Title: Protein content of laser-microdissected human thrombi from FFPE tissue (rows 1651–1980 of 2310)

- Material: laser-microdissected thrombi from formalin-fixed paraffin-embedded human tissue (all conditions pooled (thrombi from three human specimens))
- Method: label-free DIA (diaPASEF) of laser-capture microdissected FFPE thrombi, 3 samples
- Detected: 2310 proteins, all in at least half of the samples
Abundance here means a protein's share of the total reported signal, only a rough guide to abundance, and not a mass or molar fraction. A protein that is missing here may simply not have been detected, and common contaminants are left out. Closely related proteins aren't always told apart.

1651. GLB1 Beta-galactosidase  34 ppm
1652. TJP1 Tight junction protein 1  34 ppm
1653. SF3A1 Splicing factor 3A subunit 1  34 ppm
1654. TAP2 Antigen peptide transporter 2  34 ppm
1655. ADH6 Alcohol dehydrogenase 6  34 ppm, seen in 2 of 3
1656. TOR1AIP1 Torsin-1A-interacting protein 1  34 ppm
1657. TRAPPC3 Trafficking protein particle complex subunit 3  34 ppm
1658. NUP93 Nuclear pore complex protein Nup93  34 ppm
1659. AIF1 Allograft inflammatory factor 1  34 ppm
1660. PTP4A1 Protein tyrosine phosphatase type IVA 1  34 ppm
1661. NOMO3/NOMO1/NOMO2 BOS complex subunit NOMO3  34 ppm
1662. CLIC2 Chloride intracellular channel protein 2  34 ppm
1663. ATAD3A ATPase family AAA domain-containing protein 3A  34 ppm
1664. Mgu Uroporphyrinogen-III synthase  33 ppm
1665. RPL36 Large ribosomal subunit protein eL36  33 ppm
1666. PICALM Phosphatidylinositol-binding clathrin assembly protein  33 ppm
1667. LARS1 Leucine--tRNA ligase, cytoplasmic  33 ppm
1668. SSB Lupus La protein  33 ppm
1669. CTSA Lysosomal protective protein  33 ppm
1670. SKAP2 Src kinase-associated phosphoprotein 2  33 ppm
1671. MSRA Mitochondrial peptide methionine sulfoxide reductase  33 ppm
1672. MAP2K1 Dual specificity mitogen-activated protein kinase kinase 1  33 ppm
1673. KCNAB2 Voltage-gated potassium channel subunit beta-2  33 ppm
1674. HNRNPDL Heterogeneous nuclear ribonucleoprotein D-like  33 ppm
1675. CPT1A Carnitine O-palmitoyltransferase 1, liver isoform  33 ppm
1676. CTSC Dipeptidyl peptidase 1  33 ppm
1677. STAT1 Signal transducer and activator of transcription 1-alpha/beta  33 ppm
1678. QARS1 Glutamine--tRNA ligase  33 ppm
1679. ACADL Long-chain specific acyl-CoA dehydrogenase, mitochondrial  33 ppm, seen in 2 of 3
1680. PDHB Pyruvate dehydrogenase E1 component subunit beta, mitochondrial  32 ppm, seen in 2 of 3
1681. ACO1 Cytoplasmic aconitate hydratase  32 ppm
1682. NDUFB10 NADH dehydrogenase [ubiquinone] 1 beta subcomplex subunit 10  32 ppm
1683. CAVIN3 Caveolae-associated protein 3  32 ppm
1684. TMEM40 Transmembrane protein 40  32 ppm
1685. TBCEL Tubulin-specific chaperone cofactor E-like protein  32 ppm
1686. CD74-Ntrk1 Tyrosine-protein kinase receptor  32 ppm, seen in 2 of 3
1687. FCSK L-fucose kinase  32 ppm
1688. GABARAPL2 Gamma-aminobutyric acid receptor-associated protein-like 2  32 ppm
1689. CARS1 Cysteine--tRNA ligase, cytoplasmic  32 ppm
1690. GMPPA Mannose-1-phosphate guanylyltransferase regulatory subunit alpha  32 ppm
1691. SUMO2 Small ubiquitin-related modifier 2  32 ppm
1692. CTBP1 C-terminal-binding protein 1  32 ppm
1693. PRRC1 Protein PRRC1  32 ppm
1694. PFKM ATP-dependent 6-phosphofructokinase, muscle type  32 ppm
1695. WDR44 WD repeat-containing protein 44  32 ppm
1696. TXNRD2 Thioredoxin reductase 2, mitochondrial  32 ppm
1697. CYP27A1 Sterol 26-hydroxylase, mitochondrial  32 ppm, seen in 2 of 3
1698. NCKAP1L Nck-associated protein 1-like  32 ppm
1699. LZIC Protein LZIC  32 ppm
1700. GRK2 Beta-adrenergic receptor kinase 1  32 ppm
1701. ANPEP Aminopeptidase N  32 ppm
1702. ABHD16A Phosphatidylserine lipase ABHD16A  32 ppm
1703. PLEKHO2 Pleckstrin homology domain-containing family O member 2  32 ppm
1704. A0A5C2GLP0 IG c606_light_IGKV3-20_IGKJ4  32 ppm
1705. PDAP1 28 kDa heat- and acid-stable phosphoprotein  32 ppm
1706. MYL4 Myosin light chain 4  32 ppm
1707. ADPRS ADP-ribosylhydrolase ARH3  32 ppm
1708. FBL rRNA 2'-O-methyltransferase fibrillarin  32 ppm
1709. EIF3I Eukaryotic translation initiation factor 3 subunit I  31 ppm
1710. DUSP3 Dual specificity protein phosphatase 3  31 ppm
1711. NACA Nascent polypeptide-associated complex subunit alpha, muscle-specific form  31 ppm
1712. GNAS Guanine nucleotide-binding protein G(s) subunit alpha isoforms short  31 ppm
1713. STAMBP STAM-binding protein  31 ppm
1714. TGFB1I1 Transforming growth factor beta-1-induced transcript 1 protein  31 ppm
1715. ADD3 Gamma-adducin  31 ppm
1716. SERPINE1 Plasminogen activator inhibitor 1  31 ppm
1717. S100A14 Protein S100-A14  31 ppm, seen in 2 of 3
1718. NIBAN1 Protein Niban 1  31 ppm
1719. SYTL4 Synaptotagmin-like protein 4  31 ppm, seen in 2 of 3
1720. ERO1A ERO1-like protein alpha  31 ppm
1721. TCIRG1 V-type proton ATPase 116 kDa subunit a 3  31 ppm
1722. EIF2S2 Eukaryotic translation initiation factor 2 subunit 2  31 ppm
1723. RCC2 Protein RCC2  31 ppm
1724. PMM2 Phosphomannomutase 2  31 ppm
1725. EIF3E Eukaryotic translation initiation factor 3 subunit E  31 ppm
1726. CDH1 Cadherin-1  31 ppm
1727. BCAT2 Branched-chain-amino-acid aminotransferase, mitochondrial  31 ppm, seen in 2 of 3
1728. ETFDH Electron transfer flavoprotein-ubiquinone oxidoreductase, mitochondrial  31 ppm
1729. SRSF10 Serine/arginine-rich splicing factor 10  31 ppm
1730. A0A5C2GTT7 IG c925_light_IGKV4-1_IGKJ2  31 ppm, seen in 2 of 3
1731. SUMF2 Inactive C-alpha-formylglycine-generating enzyme 2  31 ppm, seen in 2 of 3
1732. UPF1 Regulator of nonsense transcripts 1  31 ppm
1733. COPS6 COP9 signalosome complex subunit 6  31 ppm
1734. LAMA5 Laminin subunit alpha-5  31 ppm
1735. NDUFA8 NADH dehydrogenase [ubiquinone] 1 alpha subcomplex subunit 8  30 ppm
1736. ILF2 Interleukin enhancer-binding factor 2  30 ppm
1737. GBP1 Guanylate-binding protein 1  30 ppm
1738. TTLL12 Tubulin--tyrosine ligase-like protein 12  30 ppm
1739. HSD17B12 Very-long-chain 3-oxoacyl-CoA reductase  30 ppm
1740. AP1G1 AP-1 complex subunit gamma-1  30 ppm
1741. PDIA5 Protein disulfide-isomerase A5  30 ppm
1742. VWA5A von Willebrand factor A domain-containing protein 5A  30 ppm
1743. SF3B2 Splicing factor 3B subunit 2  30 ppm
1744. ATG7 Ubiquitin-like modifier-activating enzyme ATG7  30 ppm
1745. ELMO1 Engulfment and cell motility protein 1  30 ppm
1746. RTRAF RNA transcription, translation and transport factor protein  30 ppm
1747. PTBP3 Polypyrimidine tract-binding protein 3  30 ppm
1748. SF3A3 Splicing factor 3A subunit 3  30 ppm
1749. TEKT4 Tektin-4  30 ppm, seen in 2 of 3
1750. PSMD4 26S proteasome non-ATPase regulatory subunit 4  30 ppm
1751. SWAP70 Switch-associated protein 70  30 ppm
1752. RBM25 RNA-binding protein 25  30 ppm
1753. IGF2R Cation-independent mannose-6-phosphate receptor  30 ppm
1754. MRI1 Methylthioribose-1-phosphate isomerase  30 ppm
1755. RBBP4 Histone-binding protein RBBP4  30 ppm
1756. A0A5C2GIC6 IG c177_heavy_IGHV4-4_IGHD6-6_IGHJ4  29 ppm
1757. MRPL58 Large ribosomal subunit protein mL62  29 ppm, seen in 2 of 3
1758. ATP5ME ATP synthase F(0) complex subunit e, mitochondrial  29 ppm
1759. APOBR Apolipoprotein B receptor  29 ppm
1760. MACF1 Microtubule-actin cross-linking factor 1, isoforms 1/2/3/4/5  29 ppm
1761. GARS1 Glycine--tRNA ligase  29 ppm
1762. AIMP2 Aminoacyl tRNA synthase complex-interacting multifunctional protein 2  29 ppm
1763. AMPD3 AMP deaminase 3  29 ppm
1764. COPE Coatomer subunit epsilon  29 ppm
1765. MFGE8 Lactadherin  29 ppm
1766. GC Vitamin D-binding protein  29 ppm
1767. RAB18 Ras-related protein Rab-18  29 ppm
1768. CSDE1 Cold shock domain-containing protein E1  29 ppm
1769. WNK1 Serine/threonine-protein kinase WNK1  29 ppm
1770. VPS33A Vacuolar protein sorting-associated protein 33A  29 ppm
1771. PIK3R1 Phosphatidylinositol 3-kinase regulatory subunit alpha  29 ppm
1772. ATP13A1 Endoplasmic reticulum transmembrane helix translocase  29 ppm
1773. HM13 Signal peptide peptidase  29 ppm
1774. WASF2 Actin-binding protein WASF2  29 ppm
1775. NEK9 Serine/threonine-protein kinase Nek9  29 ppm
1776. HLA-DPB1 HLA class II histocompatibility antigen, DP beta 1 chain  29 ppm, seen in 2 of 3
1777. PPM1F Protein phosphatase 1F  29 ppm
1778. MRE11 Double-strand break repair protein MRE11  29 ppm
1779. RALA Ras-related protein Ral-A  29 ppm
1780. F9 Coagulation factor IX  29 ppm
1781. MAN2B1 Lysosomal alpha-mannosidase  29 ppm
1782. SCGB1A1 Uteroglobin  29 ppm
1783. IGHV3-35 Probable non-functional immunoglobulin heavy variable 3-35  28 ppm
1784. SF3B3 Splicing factor 3B subunit 3  28 ppm
1785. SF3B1 Splicing factor 3B subunit 1  28 ppm
1786. CACYBP Calcyclin-binding protein  28 ppm
1787. POSTN Periostin  28 ppm
1788. VDAC3 Non-selective voltage-gated ion channel VDAC3  28 ppm
1789. NIPSNAP3A Protein NipSnap homolog 3A  28 ppm
1790. FGR Tyrosine-protein kinase Fgr  28 ppm
1791. ATP5MG ATP synthase F(0) complex subunit g, mitochondrial  28 ppm
1792. ME1 NADP-dependent malic enzyme  28 ppm
1793. TES Testin  28 ppm
1794. RO60 RNA-binding protein RO60  28 ppm
1795. EIF4G2 Eukaryotic translation initiation factor 4 gamma 2  28 ppm
1796. PREB Guanine nucleotide-exchange factor SEC12  28 ppm
1797. LMO7 LIM domain only protein 7  28 ppm
1798. RNASE1 Ribonuclease pancreatic  28 ppm
1799. NIPSNAP1 Protein NipSnap homolog 1  28 ppm
1800. UBE2D3/UBE2D2 Ubiquitin-conjugating enzyme E2 D3  28 ppm
1801. TIMP3 Metalloproteinase inhibitor 3  27 ppm
1802. ATP5F1D ATP synthase F(1) complex subunit delta, mitochondrial  27 ppm
1803. SNX5 Sorting nexin-5  27 ppm
1804. HSD17B11 Estradiol 17-beta-dehydrogenase 11  27 ppm
1805. ARPC1A Actin-related protein 2/3 complex subunit 1A  27 ppm
1806. HUWE1 E3 ubiquitin-protein ligase HUWE1  27 ppm
1807. SIRPA Tyrosine-protein phosphatase non-receptor type substrate 1  27 ppm
1808. CAMK2D Calcium/calmodulin-dependent protein kinase type II subunit delta  27 ppm
1809. SBDS Ribosome maturation protein SBDS  27 ppm
1810. TRIM25 E3 ubiquitin/ISG15 ligase TRIM25  27 ppm
1811. DPYS Dihydropyrimidinase  27 ppm, seen in 2 of 3
1812. P2RX4 P2X purinoceptor 4  27 ppm, seen in 2 of 3
1813. EPS8L2 Epidermal growth factor receptor kinase substrate 8-like protein 2  27 ppm, seen in 2 of 3
1814. NDRG1 Protein NDRG1  27 ppm
1815. A0A5C2GYZ9 IG c980_light_IGLV2-14_IGLJ3  27 ppm
1816. NCLN BOS complex subunit NCLN  27 ppm
1817. SLC25A4 ADP/ATP translocase 1  27 ppm, seen in 2 of 3
1818. TM9SF4 Transmembrane 9 superfamily member 4  27 ppm
1819. SUCLG2 Succinate--CoA ligase [GDP-forming] subunit beta, mitochondrial  27 ppm
1820. HDHD3 Haloacid dehalogenase-like hydrolase domain-containing protein 3  26 ppm
1821. NUDC Nuclear migration protein nudC  26 ppm
1822. PRKCB Protein kinase C beta type  26 ppm
1823. TMED9 Transmembrane emp24 domain-containing protein 9  26 ppm
1824. SEPTIN6 Septin-6  26 ppm, seen in 2 of 3
1825. HBM Hemoglobin subunit mu  26 ppm
1826. RNASE4 Ribonuclease 4  26 ppm
1827. HDAC2 Histone deacetylase 2  26 ppm
1828. SRSF9 Serine/arginine-rich splicing factor 9  26 ppm
1829. ACAA1 3-ketoacyl-CoA thiolase, peroxisomal  26 ppm
1830. FAHD1 Oxaloacetate tautomerase FAHD1, mitochondrial  26 ppm
1831. PTMA Prothymosin alpha  26 ppm
1832. GPS1 COP9 signalosome complex subunit 1  26 ppm
1833. HIP1 Huntingtin-interacting protein 1  26 ppm
1834. SFXN1 Sideroflexin-1  26 ppm
1835. ANO6 Anoctamin-6  26 ppm
1836. PRCP Lysosomal Pro-X carboxypeptidase  26 ppm
1837. RBM4B/RBM4 RNA-binding protein 4B  25 ppm
1838. PITPNB Phosphatidylinositol transfer protein beta isoform  25 ppm
1839. CDS2 Phosphatidate cytidylyltransferase 2  25 ppm
1840. COLGALT1 Procollagen galactosyltransferase 1  25 ppm
1841. AQP4 Aquaporin-4  25 ppm, seen in 2 of 3
1842. NARS1 Asparagine--tRNA ligase, cytoplasmic  25 ppm
1843. VPS13A Intermembrane lipid transfer protein VPS13A  25 ppm
1844. AP3B1 AP-3 complex subunit beta-1  25 ppm
1845. TINAGL1 Tubulointerstitial nephritis antigen-like  25 ppm
1846. GPX3 Glutathione peroxidase 3  25 ppm, seen in 2 of 3
1847. SARNP SAP domain-containing ribonucleoprotein  25 ppm
1848. ACSL4 Long-chain-fatty-acid--CoA ligase 4  25 ppm
1849. AP3D1 AP-3 complex subunit delta-1  25 ppm
1850. INPP5D Phosphatidylinositol 3,4,5-trisphosphate 5-phosphatase 1  25 ppm, seen in 2 of 3
1851. TSNAX Translin-associated protein X  25 ppm
1852. GAR1 H/ACA ribonucleoprotein complex subunit 1  25 ppm
1853. ARHGEF2 Rho guanine nucleotide exchange factor 2  25 ppm
1854. SPR Sepiapterin reductase  25 ppm
1855. FAM120A Constitutive coactivator of PPAR-gamma-like protein 1  25 ppm
1856. SNX1 Sorting nexin-1  25 ppm
1857. CUL5 Cullin-5  25 ppm
1858. RDH11 Retinol dehydrogenase 11  25 ppm
1859. MAGOH/MAGOHB Protein mago nashi homolog  25 ppm
1860. HNRNPLL Heterogeneous nuclear ribonucleoprotein L-like  25 ppm
1861. IFT27 Intraflagellar transport protein 27 homolog  25 ppm
1862. LMCD1 LIM and cysteine-rich domains protein 1  25 ppm
1863. MRC1 Macrophage mannose receptor 1  25 ppm
1864. A0A5C2FVF0 IGL c146_light_IGKV3-20_IGKJ2  25 ppm, seen in 2 of 3
1865. P4HA1 Prolyl 4-hydroxylase subunit alpha-1  25 ppm, seen in 2 of 3
1866. ESAM Endothelial cell-selective adhesion molecule  24 ppm, seen in 2 of 3
1867. CTH Cystathionine gamma-lyase  24 ppm, seen in 2 of 3
1868. ANP32E Acidic leucine-rich nuclear phosphoprotein 32 family member E  24 ppm
1869. RYR2 Ryanodine receptor 2  24 ppm, seen in 2 of 3
1870. GLG1 Golgi apparatus protein 1  24 ppm
1871. RAB6B Ras-related protein Rab-6B  24 ppm
1872. ACP3 Prostatic acid phosphatase  24 ppm
1873. COPS5 COP9 signalosome complex subunit 5  24 ppm
1874. NUDT16 U8 snoRNA-decapping enzyme  24 ppm
1875. NEXN Nexilin  24 ppm
1876. SMARCC2/SMARCC1 SWI/SNF complex subunit SMARCC2  24 ppm
1877. PTGIS Prostacyclin synthase  24 ppm
1878. TARDBP TAR DNA-binding protein 43  24 ppm
1879. CHMP4A Charged multivesicular body protein 4a  24 ppm
1880. ACAD9 Complex I assembly factor ACAD9, mitochondrial  24 ppm
1881. RABL6 Rab-like protein 6  24 ppm
1882. EPS15 Epidermal growth factor receptor substrate 15  24 ppm
1883. SEC23B Protein transport protein Sec23B  24 ppm, seen in 2 of 3
1884. TUBG1/TUBG2 Tubulin gamma-1 chain  24 ppm
1885. SUGT1 Protein SGT1 homolog  24 ppm
1886. MTX2 Metaxin-2  24 ppm
1887. CSNK1D/CSNK1E Casein kinase I isoform delta  23 ppm
1888. BST2 Bone marrow stromal antigen 2  23 ppm
1889. NUDT21 Cleavage and polyadenylation specificity factor subunit 5  23 ppm
1890. TRA2A Transformer-2 protein homolog alpha  23 ppm, seen in 2 of 3
1891. LYPLAL1 Lysophospholipase-like protein 1  23 ppm
1892. ACTR1B Beta-centractin  23 ppm, seen in 2 of 3
1893. GAA Lysosomal alpha-glucosidase  23 ppm, seen in 2 of 3
1894. PTTG1IP Pituitary tumor-transforming gene 1 protein-interacting protein  23 ppm
1895. HINT2 Adenosine 5'-monophosphoramidase HINT2  23 ppm
1896. IRGQ Immunity-related GTPase family Q protein  23 ppm
1897. ATP8A1 Phospholipid-transporting ATPase IA  23 ppm
1898. LAMB2 Laminin subunit beta-2  23 ppm
1899. MCAM Cell surface glycoprotein MUC18  23 ppm
1900. TOR4A Torsin-4A  23 ppm
1901. ACSS2 Acetyl-coenzyme A synthetase, cytoplasmic  23 ppm
1902. CYP4F8 Cytochrome P450 4F8  23 ppm, seen in 2 of 3
1903. TECR Very-long-chain enoyl-CoA reductase  23 ppm
1904. SEC14L2 SEC14-like protein 2  23 ppm
1905. DDX21 Nucleolar RNA helicase 2  23 ppm
1906. ITGA2 Integrin alpha-2  23 ppm
1907. ECI2 Enoyl-CoA delta isomerase 2  23 ppm
1908. PTMS Parathymosin  23 ppm
1909. FERMT2 Fermitin family homolog 2  22 ppm
1910. PFDN6 Prefoldin subunit 6  22 ppm
1911. PLCG2 1-phosphatidylinositol 4,5-bisphosphate phosphodiesterase gamma-2  22 ppm
1912. NUDT19 Acyl-coenzyme A diphosphatase NUDT19  22 ppm
1913. ARHGEF7 Rho guanine nucleotide exchange factor 7  22 ppm
1914. SDF2L1 Stromal cell-derived factor 2-like protein 1  22 ppm
1915. NOP56 Nucleolar protein 56  22 ppm
1916. A0A5C2GHE4 IG c288_light_IGKV1D-33_IGKJ3  22 ppm
1917. RPL37A Large ribosomal subunit protein eL43  22 ppm
1918. CIB1 Calcium and integrin-binding protein 1  22 ppm
1919. MARS1 Methionine--tRNA ligase, cytoplasmic  22 ppm
1920. SFN 14-3-3 protein sigma  22 ppm, seen in 2 of 3
1921. SLC25A13 Electrogenic aspartate/glutamate antiporter SLC25A13, mitochondrial  22 ppm
1922. TNXB Tenascin-X  22 ppm
1923. EXOC5 Exocyst complex component 5  22 ppm
1924. PDCD4 Programmed cell death protein 4  22 ppm
1925. SRRT Serrate RNA effector molecule homolog  22 ppm
1926. CCDC22 Coiled-coil domain-containing protein 22  22 ppm
1927. ACSL3 Fatty acid CoA ligase Acsl3  22 ppm
1928. ATP6V0A1 V-type proton ATPase 116 kDa subunit a 1  22 ppm, seen in 2 of 3
1929. SMC3 Structural maintenance of chromosomes protein 3  22 ppm
1930. CUL2 Cullin-2  22 ppm
1931. KTN1 Kinectin  22 ppm
1932. CPPED1 Serine/threonine-protein phosphatase CPPED1  22 ppm
1933. TTC1 Tetratricopeptide repeat protein 1  22 ppm
1934. ALOXE3 Hydroperoxide isomerase ALOXE3  22 ppm, seen in 2 of 3
1935. ITGAL Integrin alpha-L  22 ppm
1936. WDR13 WD repeat-containing protein 13  22 ppm, seen in 2 of 3
1937. HIBADH 3-hydroxyisobutyrate dehydrogenase, mitochondrial  22 ppm
1938. QKI KH domain-containing RNA-binding protein QKI  22 ppm
1939. TFRC Transferrin receptor protein 1  22 ppm
1940. TIMM44 Mitochondrial import inner membrane translocase subunit TIM44  22 ppm
1941. EPPK1 Epiplakin  22 ppm, seen in 2 of 3
1942. TCERG1 Transcription elongation regulator 1  22 ppm
1943. MBOAT7 Membrane-bound acylglycerophosphatidylinositol O-acyltransferase MBOAT7  22 ppm
1944. UBQLN1 Ubiquilin-1  21 ppm
1945. IARS1 Isoleucine--tRNA ligase, cytoplasmic  21 ppm
1946. PDS5B Sister chromatid cohesion protein PDS5 homolog B  21 ppm
1947. PLXNB2 Plexin-B2  21 ppm, seen in 2 of 3
1948. THOP1 Thimet oligopeptidase  21 ppm
1949. EFTUD2 116 kDa U5 small nuclear ribonucleoprotein component  21 ppm
1950. SH3KBP1 SH3 domain-containing kinase-binding protein 1  21 ppm
1951. PML Protein PML  21 ppm
1952. PPP6C Serine/threonine-protein phosphatase 6 catalytic subunit  21 ppm
1953. PPP1R12A Protein phosphatase 1 regulatory subunit 12A  21 ppm
1954. STAT6 Signal transducer and activator of transcription 6  21 ppm
1955. PARP1 Poly [ADP-ribose] polymerase 1  21 ppm
1956. FAHD2A Oxaloacetate tautomerase FAHD2A, mitochondrial  21 ppm
1957. CAD Multifunctional protein CAD  21 ppm
1958. DAAM1 Disheveled-associated activator of morphogenesis 1  21 ppm
1959. HMGCS2 Hydroxymethylglutaryl-CoA synthase, mitochondrial  21 ppm, seen in 2 of 3
1960. UBA2 SUMO-activating enzyme subunit 2  21 ppm
1961. BTK Tyrosine-protein kinase BTK  21 ppm
1962. PSMD12 26S proteasome non-ATPase regulatory subunit 12  21 ppm
1963. A0A5C2GVD6 IG c1431_heavy_IGHV1-2_IGHD5-5_IGHJ6  20 ppm, seen in 2 of 3
1964. MYO1D Unconventional myosin-Id  20 ppm, seen in 2 of 3
1965. PRODH Proline dehydrogenase 1, mitochondrial  20 ppm, seen in 2 of 3
1966. GUCY1A1 Guanylate cyclase soluble subunit alpha-1  20 ppm
1967. RGS10 Regulator of G-protein signaling 10  20 ppm
1968. PPT1 Palmitoyl-protein thioesterase 1  20 ppm, seen in 2 of 3
1969. CHIT1 Chitotriosidase-1  20 ppm, seen in 2 of 3
1970. RASA3 Ras GTPase-activating protein 3  20 ppm, seen in 2 of 3
1971. EPS15L1 Epidermal growth factor receptor substrate 15-like 1  20 ppm, seen in 2 of 3
1972. ENPP4 Bis(5'-adenosyl)-triphosphatase ENPP4  20 ppm
1973. HMGN1 Non-histone chromosomal protein HMG-14  20 ppm
1974. CRIP2 Cysteine-rich protein 2  20 ppm
1975. FARP1 FERM, ARHGEF and pleckstrin domain-containing protein 1  20 ppm, seen in 2 of 3
1976. LRRC47 Leucine-rich repeat-containing protein 47  20 ppm
1977. MAPKAPK3 MAP kinase-activated protein kinase 3  20 ppm, seen in 2 of 3
1978. CDH13 Cadherin-13  20 ppm
1979. ESYT2 Extended synaptotagmin-2  20 ppm
1980. GDE1 Glycerophosphodiester phosphodiesterase 1  20 ppm